## Sds L-serine dehydratase/L-threonine deaminase in Rattus norvegicus

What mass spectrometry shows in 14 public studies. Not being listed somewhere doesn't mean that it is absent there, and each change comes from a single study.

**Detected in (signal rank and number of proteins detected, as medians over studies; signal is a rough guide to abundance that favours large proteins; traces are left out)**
• liver  #980 of 3000 (14 studies, middle half 630 to 1300)

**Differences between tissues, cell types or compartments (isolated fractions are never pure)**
• Rattus norvegicus; kidney vs liver: quantified only in liver (n=3)
• Rattus norvegicus; liver vs brain: quantified only in liver (n=8, technical repeats)
• Rattus norvegicus; testis vs liver, both fresh frozen: quantified only in liver frozen (n=4)
• Rattus norvegicus; testis vs liver: quantified only in liver (n=3)